# GDP-mannose 4,6-dehydratase (GMDS), Salmo salar

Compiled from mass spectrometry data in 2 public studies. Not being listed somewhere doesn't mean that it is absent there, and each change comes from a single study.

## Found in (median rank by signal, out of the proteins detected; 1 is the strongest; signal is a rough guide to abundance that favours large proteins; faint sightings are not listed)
- skin mucus — #200 of 860 (1 study)
- telencephalon — #900 of 9700 (1 study)
- medulla oblongata — #1100 of 9100 (1 study)
- optic tectum — #1200 of 9400 (1 study)
- pituitary gland — #1300 of 9400 (1 study)
- cerebellum — #1400 of 9300 (1 study)